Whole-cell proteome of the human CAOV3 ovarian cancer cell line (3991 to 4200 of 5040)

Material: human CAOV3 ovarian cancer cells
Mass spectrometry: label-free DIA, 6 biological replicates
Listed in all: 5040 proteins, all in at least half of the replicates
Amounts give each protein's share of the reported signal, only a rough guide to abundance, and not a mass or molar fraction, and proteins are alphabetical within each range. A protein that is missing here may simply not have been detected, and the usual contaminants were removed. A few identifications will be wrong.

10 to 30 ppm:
ABT1 (Activator of basal transcription 1); ACYP1 (Acylphosphatase-1); ADA (Adenosine deaminase); AKT2 (RAC-beta serine/threonine-protein kinase); ANAPC1 (Anaphase-promoting complex subunit 1); ANAPC2 (Anaphase-promoting complex subunit 2); ANKRD27 (Ankyrin repeat domain-containing protein 27); AP1S2 (AP-1 complex subunit sigma-2); ARL2BP (ADP-ribosylation factor-like protein 2-binding protein); ARRB2 (Beta-arrestin-2); ATAT1 (Alpha-tubulin N-acetyltransferase 1); ATXN2 (Ataxin-2); BAG1 (BAG family molecular chaperone regulator 1); BAG5 (BAG family molecular chaperone regulator 5); C1orf198 (Uncharacterized protein C1orf198); C6orf132 (Uncharacterized protein C6orf132); C9orf50 (Uncharacterized protein C9orf50); CBL (E3 ubiquitin-protein ligase CBL); CBX8 (Chromobox protein homolog 8); CCDC85C (Coiled-coil domain-containing protein 85C); CCNY (Cyclin-Y); CD59 (CD59 glycoprotein); CD81 (CD81 antigen); CDC42EP4 (Cdc42 effector protein 4); CDH2 (Cadherin-2); CDK6 (Cyclin-dependent kinase 6); CDKN2AIPNL (CDKN2AIP N-terminal-like protein).
CDYL (Chromodomain Y-like protein); CEP170B (Centrosomal protein of 170 kDa protein B); CFDP1 (Craniofacial development protein 1); CIP2A (Protein CIP2A); CLN5 (Bis(monoacylglycero)phosphate synthase CLN5); CMPK2 (UMP-CMP kinase 2, mitochondrial); CNOT7 (CCR4-NOT transcription complex subunit 7); COG3 (Conserved oligomeric Golgi complex subunit 3); COG5 (Conserved oligomeric Golgi complex subunit 5); COL1A1 (Collagen alpha-1(I) chain); COL6A3 (Collagen alpha-3(VI) chain); COMMD10 (COMM domain-containing protein 10); COMMD3 (COMM domain-containing protein 3); COMTD1 (Catechol O-methyltransferase domain-containing protein 1); COQ5 (2-methoxy-6-polyprenyl-1,4-benzoquinol methylase, mitochondrial); COX7A2L (Cytochrome c oxidase subunit 7A2-like, mitochondrial); CRBN (Protein cereblon); CTDP1 (RNA polymerase II subunit A C-terminal domain phosphatase); CTDSPL2 (CTD small phosphatase-like protein 2); CTTNBP2NL (CTTNBP2 N-terminal-like protein); CYGB (Cytoglobin); CYP1B1 (Cytochrome P450 1B1); DCAF1 (DDB1- and CUL4-associated factor 1); DDX52 (Probable ATP-dependent RNA helicase DDX52); DGKA (Diacylglycerol kinase alpha); DGLUCY (D-glutamate cyclase, mitochondrial); DHX38 (Pre-mRNA-splicing factor ATP-dependent RNA helicase PRP16).
DIP2B (Disco-interacting protein 2 homolog B); DNAAF10 (Dynein axonemal assembly factor 10); DNAJC16 (DnaJ homolog subfamily C member 16); DPCD (Protein DPCD); DTWD2 (tRNA-uridine aminocarboxypropyltransferase 2); ECSIT (Evolutionarily conserved signaling intermediate in Toll pathway, mitochondrial); EEF1AKMT2 (EEF1A lysine methyltransferase 2); EEFSEC (Selenocysteine-specific elongation factor); EIF4E2 (Eukaryotic translation initiation factor 4E type 2); ELOVL1 (Very long chain fatty acid elongase 1); EPHB2 (Ephrin type-B receptor 2); EPHB4 (Ephrin type-B receptor 4); ERBIN (Erbin); ESS2 (Splicing factor ESS-2 homolog); EXOC6 (Exocyst complex component 6); EXTL2 (Exostosin-like 2); FASTKD2 (FAST kinase domain-containing protein 2, mitochondrial); FASTKD5 (FAST kinase domain-containing protein 5, mitochondrial); FBXL8 (F-box/LRR-repeat protein 8); FBXW11 (F-box/WD repeat-containing protein 11); FNTB (Protein farnesyltransferase subunit beta); GABARAPL2 (Gamma-aminobutyric acid receptor-associated protein-like 2); GCC1 (GRIP and coiled-coil domain-containing protein 1); GDA (Guanine deaminase); GDAP2 (Ganglioside-induced differentiation-associated protein 2); GGA2 (ADP-ribosylation factor-binding protein GGA2); GGA3 (ADP-ribosylation factor-binding protein GGA3).
GLE1 (mRNA export factor GLE1); GLMN (Glomulin); GLT8D1 (Glycosyltransferase 8 domain-containing protein 1); GSTM1/GSTM2/GSTM4 (Glutathione S-transferase Mu 1); GTF2H4 (General transcription factor IIH subunit 4); GTF3C3 (General transcription factor 3C polypeptide 3); H6PD (GDH/6PGL endoplasmic bifunctional protein); HDAC7 (Histone deacetylase 7); HMCES (Abasic site processing protein HMCES); HOXB4 (Homeobox protein Hox-B4); HUS1 (Checkpoint protein HUS1); IFNGR1 (Interferon gamma receptor 1); INTS10 (Integrator complex subunit 10); INTS11 (Integrator complex subunit 11); JAK1 (Tyrosine-protein kinase JAK1); KIAA1671 (Uncharacterized protein KIAA1671); KIDINS220 (Kinase D-interacting substrate of 220 kDa); KIF22 (Kinesin-like protein KIF22); L3HYPDH (Trans-3-hydroxy-L-proline dehydratase); LAMC1 (Laminin subunit gamma-1); LEO1 (RNA polymerase-associated protein LEO1); LGALS8 (Galectin-8); LRRFIP2 (Leucine-rich repeat flightless-interacting protein 2); MAP2K6 (Dual specificity mitogen-activated protein kinase kinase 6); MAP4K4 (Mitogen-activated protein kinase kinase kinase kinase 4); MDP1 (Magnesium-dependent phosphatase 1); MECR (Enoyl-[acyl-carrier-protein] reductase, mitochondrial).
MED1 (Mediator of RNA polymerase II transcription subunit 1); MFAP1 (Microfibrillar-associated protein 1); MGAT1 (Alpha-1,3-mannosyl-glycoprotein 2-beta-N-acetylglucosaminyltransferase); MIPEP (Mitochondrial intermediate peptidase); MRC2 (C-type mannose receptor 2); MRPS21 (Small ribosomal subunit protein bS21m); MSI2 (RNA-binding protein Musashi homolog 2); MYEF2 (Myelin expression factor 2); NAA20 (N-alpha-acetyltransferase 20); NFKB1 (Nuclear factor NF-kappa-B p105 subunit); NOTCH2 (Neurogenic locus notch homolog protein 2); NUB1 (NEDD8 ultimate buster 1); NUDT2 (Bis(5'-nucleosyl)-tetraphosphatase [asymmetrical]); NUMBL (Numb-like protein); OAS1 (2'-5'-oligoadenylate synthase 1); ODR4 (Protein odr-4 homolog); OTUD6B (Deubiquitinase OTUD6B); P3H3 (Prolyl 3-hydroxylase 3); PALS2 (Protein PALS2); PARP2 (Poly [ADP-ribose] polymerase 2); PAXBP1 (PAX3- and PAX7-binding protein 1); PCCA (Propionyl-CoA carboxylase alpha chain, mitochondrial); PHKA2 (Phosphorylase b kinase regulatory subunit alpha, liver isoform); PIK3R4 (Phosphoinositide 3-kinase regulatory subunit 4); PIP5K1A (Phosphatidylinositol 4-phosphate 5-kinase type-1 alpha); PLEKHA2 (Pleckstrin homology domain-containing family A member 2); PLEKHG3 (Pleckstrin homology domain-containing family G member 3).
POMGNT2 (Protein O-linked-mannose beta-1,4-N-acetylglucosaminyltransferase 2); PPFIA4/PPFIA1 (Liprin-alpha-4); PPWD1 (Peptidylprolyl isomerase domain and WD repeat-containing protein 1); PRKAB1 (5'-AMP-activated protein kinase subunit beta-1); PSMG3 (Proteasome assembly chaperone 3); PTGR3 (Prostaglandin reductase 3); PTPN9 (Tyrosine-protein phosphatase non-receptor type 9); PTPRG (Receptor-type tyrosine-protein phosphatase gamma); QSOX2 (Sulfhydryl oxidase 2); RAB29 (Ras-related protein Rab-7L1); RAB2B (Ras-related protein Rab-2B); RAB30 (Ras-related protein Rab-30); RAP2B (Ras-related protein Rap-2b); RARS2 (Probable arginine--tRNA ligase, mitochondrial); RASA2 (Ras GTPase-activating protein 2); RBKS (Ribokinase); RBM7 (RNA-binding protein 7); RFC1 (Replication factor C subunit 1); RFT1 (Man(5)GlcNAc(2)-PP-dolichol translocation protein RFT1); RHOT1 (Mitochondrial Rho GTPase 1); RING1 (E3 ubiquitin-protein ligase RING1); RIPK1 (Receptor-interacting serine/threonine-protein kinase 1); RIPK2 (Receptor-interacting serine/threonine-protein kinase 2); RNASEH2B (Ribonuclease H2 subunit B); RRAS2 (Ras-related protein R-Ras2); RTF2 (Replication termination factor 2); RTL8C (Retrotransposon Gag-like protein 8C).
SCFD2 (Sec1 family domain-containing protein 2); SCLY (Selenocysteine lyase); SEC24B (Protein transport protein Sec24B); SEC61G (Protein transport protein Sec61 subunit gamma); SEL1L (Protein sel-1 homolog 1); SELENOS (Selenoprotein S); SFSWAP (Splicing factor, suppressor of white-apricot homolog); SH2D4A (SH2 domain-containing protein 4A); SIPA1L3 (Signal-induced proliferation-associated 1-like protein 3); SIRT5 (NAD-dependent protein deacylase sirtuin-5, mitochondrial); SLC20A2 (Sodium-dependent phosphate transporter 2); SLC25A33 (Solute carrier family 25 member 33); SLC27A2 (Long-chain fatty acid transport protein 2); SMAD4 (Mothers against decapentaplegic homolog 4); SMC6 (Structural maintenance of chromosomes protein 6); SNCA (Alpha-synuclein); SNRPC (U1 small nuclear ribonucleoprotein C); SNUPN (Snurportin-1); SORL1 (Sortilin-related receptor); SPAG1 (Sperm-associated antigen 1); STAG1 (Cohesin subunit SA-1); STAG2 (Cohesin subunit SA-2); STX16 (Syntaxin-16); STX6 (Syntaxin-6); SYTL3 (Synaptotagmin-like protein 3); TAF4 (Transcription initiation factor TFIID subunit 4); TBC1D13 (TBC1 domain family member 13).
TBC1D5 (TBC1 domain family member 5); TFIP11 (Tuftelin-interacting protein 11); TIMM17B (Mitochondrial import inner membrane translocase subunit Tim17-B); TIMM21 (Mitochondrial import inner membrane translocase subunit Tim21); TMEM14C (Transmembrane protein 14C); TRAPPC5 (Trafficking protein particle complex subunit 5); TXNIP (Thioredoxin-interacting protein); UBA7 (Ubiquitin-like modifier-activating enzyme 7); UBQLN2 (Ubiquilin-2); UBR5 (E3 ubiquitin-protein ligase UBR5); UNC13D (Protein unc-13 homolog D); VAMP3 (Vesicle-associated membrane protein 3); VASN (Vasorin); VPS53 (Vacuolar protein sorting-associated protein 53 homolog); WDHD1 (WD repeat and HMG-box DNA-binding protein 1); WDR45B (WD repeat domain phosphoinositide-interacting protein 3); WDR48 (WD repeat-containing protein 48); WIZ (Protein Wiz); XPR1 (Solute carrier family 53 member 1); ZFYVE16 (Zinc finger FYVE domain-containing protein 16); ZNF148 (Zinc finger protein 148).